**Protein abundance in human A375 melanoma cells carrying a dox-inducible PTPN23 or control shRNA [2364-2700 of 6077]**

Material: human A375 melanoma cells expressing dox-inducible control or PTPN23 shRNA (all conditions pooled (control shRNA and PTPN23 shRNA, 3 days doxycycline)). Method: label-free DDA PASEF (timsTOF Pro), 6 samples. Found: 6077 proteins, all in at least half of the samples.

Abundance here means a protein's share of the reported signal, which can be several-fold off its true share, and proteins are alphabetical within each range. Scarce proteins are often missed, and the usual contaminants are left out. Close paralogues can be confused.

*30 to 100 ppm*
gene name	protein
AACS	Acetoacetyl-CoA synthetase
AAMP	Angio-associated migratory cell protein
AARS2	Alanine--tRNA ligase, mitochondrial
AARSD1	Alanyl-tRNA editing protein Aarsd1
ABCB10	ATP-binding cassette sub-family B member 10, mitochondrial
ABCF3	ATP-binding cassette sub-family F member 3
ABI1	Abl interactor 1
ACAD9	Complex I assembly factor ACAD9, mitochondrial
ACADSB	Short/branched chain specific acyl-CoA dehydrogenase, mitochondrial
ACO1	Cytoplasmic aconitate hydratase
ACTR10	Actin-related protein 10
ADPGK	ADP-dependent glucokinase
AGL	Glycogen debranching enzyme
AGO1	Protein argonaute-1
AGO2	Protein argonaute-2
AK4	Adenylate kinase 4, mitochondrial
ALG1	Chitobiosyldiphosphodolichol beta-mannosyltransferase
ALG2	Alpha-1,3/1,6-mannosyltransferase ALG2
ANAPC5	Anaphase-promoting complex subunit 5
ANKHD1	Ankyrin repeat and KH domain-containing protein 1
ANKRD28	Serine/threonine-protein phosphatase 6 regulatory ankyrin repeat subunit A
ANKRD50	Ankyrin repeat domain-containing protein 50
AP3M1	AP-3 complex subunit mu-1
AP3S1	AP-3 complex subunit sigma-1
APPL1	DCC-interacting protein 13-alpha
ARHGAP5	Rho GTPase-activating protein 5
ARIH1	E3 ubiquitin-protein ligase ARIH1
ARMC1	Armadillo repeat-containing protein 1
ARMC9	LisH domain-containing protein ARMC9
ARMT1	Damage-control phosphatase ARMT1
ASL	Argininosuccinate lyase
ATP2B1	Plasma membrane calcium-transporting ATPase 1
ATP5MK	ATP synthase F(0) complex subunit k, mitochondrial
ATP6AP1	V-type proton ATPase subunit S1
ATP6V1G1	V-type proton ATPase subunit G 1
BAZ1A	Bromodomain adjacent to zinc finger domain protein 1A
BCAT2	Branched-chain-amino-acid aminotransferase, mitochondrial
BLVRB	Flavin reductase (NADPH)
BROX	BRO1 domain-containing protein BROX
CAMSAP2	Calmodulin-regulated spectrin-associated protein 2
CBFB	Core-binding factor subunit beta
CCDC22	Coiled-coil domain-containing protein 22
CCDC51	Mitochondrial potassium channel
CCDC86	Coiled-coil domain-containing protein 86
CCZ1B	Vacuolar fusion protein CCZ1 homolog B
CD109	CD109 antigen
CD55	Complement decay-accelerating factor
CD63	CD63 antigen
CD70	CD70 antigen
CDC20	Cell division cycle protein 20 homolog
CDC23	Cell division cycle protein 23 homolog
CDC27	Cell division cycle protein 27 homolog
CDC40	Pre-mRNA-processing factor 17
CDK5	Cyclin-dependent kinase 5
CDK7	Cyclin-dependent kinase 7
CDK9	Cyclin-dependent kinase 9
CFL2	Cofilin-2
CHD1	Chromodomain-helicase-DNA-binding protein 1
CHTOP	Chromatin target of PRMT1 protein
CIAO1	Probable cytosolic iron-sulfur protein assembly protein CIAO1
CISD2	CDGSH iron-sulfur domain-containing protein 2
CLPP	ATP-dependent Clp protease proteolytic subunit, mitochondrial
CMBL	Carboxymethylenebutenolidase homolog
COMMD10	COMM domain-containing protein 10
COPS8	COP9 signalosome complex subunit 8
CPD	Carboxypeptidase D
CPSF2	Cleavage and polyadenylation specificity factor subunit 2
CPT2	Carnitine O-palmitoyltransferase 2, mitochondrial
CREBBP	CREB-binding protein
CRIP2	Cysteine-rich protein 2
CRK	Adapter molecule crk
CRLF3	Cytokine receptor-like factor 3
CRTAP	Cartilage-associated protein
CSRP2	Cysteine and glycine-rich protein 2
CTBP1	C-terminal-binding protein 1
CTSZ	Cathepsin Z
CWC22	Pre-mRNA-splicing factor CWC22 homolog
CYB5R1	NADH-cytochrome b5 reductase 1
DCP1A	mRNA-decapping enzyme 1A
DCTN4	Dynactin subunit 4
DHCR7	7-dehydrocholesterol reductase
DHX35	Probable ATP-dependent RNA helicase DHX35
DNAJA3	DnaJ homolog subfamily A member 3, mitochondrial
DNAJB11	DnaJ homolog subfamily B member 11
DNMBP	Dynamin-binding protein
DOCK5	Dedicator of cytokinesis protein 5
DOHH	Deoxyhypusine hydroxylase
DPYSL5	Dihydropyrimidinase-related protein 5
DRG2	Developmentally-regulated GTP-binding protein 2
DROSHA	Ribonuclease 3
DSG2	Desmoglein-2
DYNC1LI2	Cytoplasmic dynein 1 light intermediate chain 2
ECE1	Endothelin-converting enzyme 1
ECI1	Enoyl-CoA delta isomerase 1, mitochondrial
ECI2	Enoyl-CoA delta isomerase 2
EFL1	Elongation factor-like GTPase 1
EIF2D	Eukaryotic translation initiation factor 2D
ELOA	Elongin-A
ELP3	Elongator complex protein 3
EPB41L1	Band 4.1-like protein 1
EXOC8	Exocyst complex component 8
EXOSC9	Exosome complex component RRP45
FABP7	Fatty acid-binding protein, brain
FAM162A	Protein FAM162A
FAM50A	Protein FAM50A
FASTKD5	FAST kinase domain-containing protein 5, mitochondrial
FDXR	NADPH:adrenodoxin oxidoreductase, mitochondrial
FHIP2A	FHF complex subunit HOOK interacting protein 2A
FHL2	Four and a half LIM domains protein 2
FKBP11	Peptidyl-prolyl cis-trans isomerase FKBP11
FOSL1	Fos-related antigen 1
FTO	Alpha-ketoglutarate-dependent dioxygenase FTO
GAA	Lysosomal alpha-glucosidase
GALK1	Galactokinase
GATD1	Glutamine amidotransferase-like class 1 domain-containing protein 1
GFUS	GDP-L-fucose synthase
GIGYF2	GRB10-interacting GYF protein 2
GNA13	Guanine nucleotide-binding protein subunit alpha-13
GNAI3	Guanine nucleotide-binding protein G(i) subunit alpha-3
GNG12	Guanine nucleotide-binding protein G(I)/G(S)/G(O) subunit gamma-12
GOLIM4	Golgi integral membrane protein 4
GOLM1	Golgi membrane protein 1
GOSR1	Golgi SNAP receptor complex member 1
GRPEL2	GrpE protein homolog 2, mitochondrial
H3C15	Histone H3.2
HACL1	2-hydroxyacyl-CoA lyase 1
HAGH	Hydroxyacylglutathione hydrolase, mitochondrial
HAX1	HCLS1-associated protein X-1
HERC2	E3 ubiquitin-protein ligase HERC2
HERC4	Probable E3 ubiquitin-protein ligase HERC4
HIP1	Huntingtin-interacting protein 1
HSF1	Heat shock factor protein 1
HYPK	Huntingtin-interacting protein K
IDI1	Isopentenyl-diphosphate Delta-isomerase 1
IGF2BP2	Insulin-like growth factor 2 mRNA-binding protein 2
IKBIP	Inhibitor of nuclear factor kappa-B kinase-interacting protein
ILVBL	2-hydroxyacyl-CoA lyase 2
IMP3	U3 small nucleolar ribonucleoprotein protein IMP3
INF2	Inverted formin-2
INSR	Insulin receptor
INTS1	Integrator complex subunit 1
ITCH	E3 ubiquitin-protein ligase Itchy homolog
JADE1	Protein Jade-1
JPT2	Jupiter microtubule associated homolog 2
KDM2A	Lysine-specific demethylase 2A
KDM3B	Lysine-specific demethylase 3B
KIFBP	KIF-binding protein
KNSTRN	Small kinetochore-associated protein
LANCL1	Glutathione S-transferase LANCL1
LARP4B	La-related protein 4B
LARS2	Leucine--tRNA ligase, mitochondrial
LGALS8	Galectin-8
LIPA	Lysosomal acid lipase/cholesteryl ester hydrolase
LMCD1	LIM and cysteine-rich domains protein 1
LOXL4	Lysyl oxidase homolog 4
LRRC42	Leucine-rich repeat-containing protein 42
LRWD1	Leucine-rich repeat and WD repeat-containing protein 1
LSG1	Large subunit GTPase 1 homolog
LSM3	U6 snRNA-associated Sm-like protein LSm3
LSM6	U6 snRNA-associated Sm-like protein LSm6
LZIC	Protein LZIC
MACROH2A2	Core histone macro-H2A.2
MADD	MAP kinase-activating death domain protein
MAP7D3	MAP7 domain-containing protein 3
MAPK3	Mitogen-activated protein kinase 3
MED23	Mediator of RNA polymerase II transcription subunit 23
MED27	Mediator of RNA polymerase II transcription subunit 27
MEPCE	7SK snRNA methylphosphate capping enzyme
MESD	LRP chaperone MESD
METTL1	tRNA (guanine-N(7)-)-methyltransferase
MGST1	Microsomal glutathione S-transferase 1
MIX23	Protein MIX23
MOB1B	MOB kinase activator 1B
MRPL22	Large ribosomal subunit protein uL22m
MRPL49	Large ribosomal subunit protein mL49
MRPL53	Large ribosomal subunit protein mL53
MRPS18B	Small ribosomal subunit protein mS40
MRPS31	Small ribosomal subunit protein mS31
MRPS35	Small ribosomal subunit protein mS35
MSH3	DNA mismatch repair protein Msh3
MTX1	Metaxin-1
MVD	Diphosphomevalonate decarboxylase
MYO5C	Unconventional myosin-Vc
NAB2	NGFI-A-binding protein 2
NACC1	Nucleus accumbens-associated protein 1
NBN	Nibrin
NCBP2	Nuclear cap-binding protein subunit 2
NDRG3	Protein NDRG3
NDUFB11	NADH dehydrogenase [ubiquinone] 1 beta subcomplex subunit 11, mitochondrial
NDUFS6	NADH dehydrogenase [ubiquinone] iron-sulfur protein 6, mitochondrial
NDUFS8	NADH dehydrogenase [ubiquinone] iron-sulfur protein 8, mitochondrial
NDUFV2	NADH dehydrogenase [ubiquinone] flavoprotein 2, mitochondrial
NECAP2	Adaptin ear-binding coat-associated protein 2
NEK7	Serine/threonine-protein kinase Nek7
NFU1	NFU1 iron-sulfur cluster scaffold homolog, mitochondrial
NISCH	Nischarin
NME2P1	Putative nucleoside diphosphate kinase
NME7	Nucleoside diphosphate kinase homolog 7
NOL7	U3 small nucleolar RNA-associated protein NOL7
NOL9	Polynucleotide 5'-hydroxyl-kinase NOL9
NPM3	Nucleoplasmin-3
NPTN	Neuroplastin
NRBP1	Nuclear receptor-binding protein
NSD2	Histone-lysine N-methyltransferase NSD2
NT5DC1	5'-nucleotidase domain-containing protein 1
NTPCR	Cancer-related nucleoside-triphosphatase
NUDT4	Diphosphoinositol polyphosphate phosphohydrolase 2
NUP43	Nucleoporin Nup43
NUP58	Nucleoporin p58/p45
NUP85	Nuclear pore complex protein Nup85
OSBPL11	Oxysterol-binding protein-related protein 11
OSTC	Oligosaccharyltransferase complex subunit OSTC
OTUD4	OTU domain-containing protein 4
OXA1L	Mitochondrial inner membrane protein OXA1L
P4HA2	Prolyl 4-hydroxylase subunit alpha-2
PALS2	Protein PALS2
PAM16	Mitochondrial import inner membrane translocase subunit TIM16
PARP4	Protein mono-ADP-ribosyltransferase PARP4
PARVA	Alpha-parvin
PATL1	Protein PAT1 homolog 1
PBRM1	Protein polybromo-1
PCYT2	Ethanolamine-phosphate cytidylyltransferase
PDHX	Pyruvate dehydrogenase protein X component, mitochondrial
PDXDC1	Pyridoxal-dependent decarboxylase domain-containing protein 1
PEF1	Peflin
PHF3	PHD finger protein 3
PHF6	PHD finger protein 6
PHIP	PH-interacting protein
PIBF1	Progesterone-induced-blocking factor 1
PIGT	GPI-anchor transamidase component PIGT
PIK3R4	Phosphoinositide 3-kinase regulatory subunit 4
PIN4	Peptidyl-prolyl cis-trans isomerase NIMA-interacting 4
PLCB3	1-phosphatidylinositol 4,5-bisphosphate phosphodiesterase beta-3
POLD2	DNA polymerase delta subunit 2
POLR1D	DNA-directed RNA polymerases I and III subunit RPAC2
POLR3A	DNA-directed RNA polymerase III subunit RPC1
POLR3F	DNA-directed RNA polymerase III subunit RPC6
PPAT	Amidophosphoribosyltransferase
PPIL1	Peptidyl-prolyl cis-trans isomerase-like 1
PPIL4	Peptidyl-prolyl cis-trans isomerase-like 4
PPP1CB	Serine/threonine-protein phosphatase PP1-beta catalytic subunit
PPP3CA	Protein phosphatase 3 catalytic subunit alpha
PPP4R2	Serine/threonine-protein phosphatase 4 regulatory subunit 2
PPP6C	Serine/threonine-protein phosphatase 6 catalytic subunit
PSMB8	Proteasome subunit beta type-8
PSMG1	Proteasome assembly chaperone 1
PTCD3	Small ribosomal subunit protein mS39
PTPRF	Receptor-type tyrosine-protein phosphatase F
RAB32	Ras-related protein Rab-32
RAI14	Ankycorbin
RASAL2	Ras GTPase-activating protein nGAP
RBM6	RNA-binding protein 6
REXO2	Oligoribonuclease, mitochondrial
RFC1	Replication factor C subunit 1
RICTOR	Rapamycin-insensitive companion of mTOR
RIDA	2-iminobutanoate/2-iminopropanoate deaminase
RLIG1	RNA ligase 1
RNF113A	E3 ubiquitin-protein ligase RNF113A
RNF2	E3 ubiquitin-protein ligase RING2
RPP30	Ribonuclease P protein subunit p30
RPS6KA1	Ribosomal protein S6 kinase alpha-1
RRP7A	Ribosomal RNA-processing protein 7 homolog A
RSL24D1	Probable ribosome biogenesis protein RLP24
SCAF11	Protein SCAF11
SCARB1	Scavenger receptor class B member 1
SCCPDH	Saccharopine dehydrogenase-like oxidoreductase
SEC16A	Protein transport protein Sec16A
SEC24B	Protein transport protein Sec24B
SEC63	Translocation protein SEC63 homolog
SEPHS1	Selenide, water dikinase 1
SERPINB8	Serpin B8
SFSWAP	Splicing factor, suppressor of white-apricot homolog
SGPL1	Sphingosine-1-phosphate lyase 1
SLC1A4	Neutral amino acid transporter A
SLC25A10	Mitochondrial dicarboxylate carrier
SLC4A2	Anion exchange protein 2
SLU7	Pre-mRNA-splicing factor SLU7
SLX9	Ribosome biogenesis protein SLX9 homolog
SMAD2	Mothers against decapentaplegic homolog 2
SMC5	Structural maintenance of chromosomes protein 5
SMG8	Nonsense-mediated mRNA decay factor SMG8
SNRPB2	U2 small nuclear ribonucleoprotein B''
SNX9	Sorting nexin-9
SPATS2L	SPATS2-like protein
SPDL1	Protein Spindly
SRA1	Steroid receptor RNA activator 1
SRGAP2	SLIT-ROBO Rho GTPase-activating protein 2
SRPK1	SRSF protein kinase 1
SRXN1	Sulfiredoxin-1
STAMBP	STAM-binding protein
SYNRG	Synergin gamma
TAB1	TGF-beta-activated kinase 1 and MAP3K7-binding protein 1
TACO1	Translational activator of cytochrome c oxidase 1
TARS2	Threonine--tRNA ligase, mitochondrial
TBL1X	F-box-like/WD repeat-containing protein TBL1X
TFB1M	Dimethyladenosine transferase 1, mitochondrial
THOC6	THO complex subunit 6
THYN1	Thymocyte nuclear protein 1
TLK2	Serine/threonine-protein kinase tousled-like 2
TMED7	Transmembrane emp24 domain-containing protein 7
TMEM126A	Transmembrane protein 126A
TMEM205	Transmembrane protein 205
TMEM87A	Transmembrane protein 87A
TOR1AIP2	Torsin-1A-interacting protein 2
TPD52	Tumor protein D52
TRIM33	E3 ubiquitin-protein ligase TRIM33
TRMT1	tRNA (guanine(26)-N(2))-dimethyltransferase
TRMT1L	tRNA (guanine(27)-N(2))-dimethyltransferase
TUBB4A	Tubulin beta-4A chain
TXN2	Thioredoxin, mitochondrial
UBA5	Ubiquitin-like modifier-activating enzyme 5
UBE2E3	Ubiquitin-conjugating enzyme E2 E3
UBE2H	Ubiquitin-conjugating enzyme E2 H
UBE2Q1	Ubiquitin-conjugating enzyme E2 Q1
UBIAD1	UbiA prenyltransferase domain-containing protein 1
UBR7	Putative E3 ubiquitin-protein ligase UBR7
UFSP2	Ufm1-specific protease 2
USP19	Ubiquitin carboxyl-terminal hydrolase 19
USP33	Ubiquitin carboxyl-terminal hydrolase 33
USP4	Ubiquitin carboxyl-terminal hydrolase 4
USP47	Ubiquitin carboxyl-terminal hydrolase 47
UTP18	U3 small nucleolar RNA-associated protein 18 homolog
UTRN	Utrophin
VAMP7	Vesicle-associated membrane protein 7
VPS16	Vacuolar protein sorting-associated protein 16 homolog
VPS36	Vacuolar protein-sorting-associated protein 36
WAPL	Wings apart-like protein homolog
WASH2P	WAS protein family homolog 2
WTAP	Pre-mRNA-splicing regulator WTAP
YARS2	Tyrosine--tRNA ligase, mitochondrial
YRDC	Threonylcarbamoyl-AMP synthase
ZC3H14	Zinc finger CCCH domain-containing protein 14
ZC3HC1	Zinc finger C3HC-type protein 1
ZMYND8	MYND-type zinc finger-containing chromatin reader ZMYND8
ZNF638	Zinc finger protein 638
ZNG1B	Zinc-regulated GTPase metalloprotein activator 1B
ZWILCH	Protein zwilch homolog